== Seminal fluid protein 24Bb (Sfp24Bb), Drosophila melanogaster [B4ZJ91] ==

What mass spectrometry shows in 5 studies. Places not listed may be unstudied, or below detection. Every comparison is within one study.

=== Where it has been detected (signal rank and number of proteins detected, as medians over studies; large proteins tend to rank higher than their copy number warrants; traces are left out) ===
- female reproductive tract  #53 of 1700 (1 study)
- whole body  #730 of 4300 (2 studies, 210 to 1200)
- testis  #2200 of 5700 (1 study)
- head  #3500 of 5300 (1 study)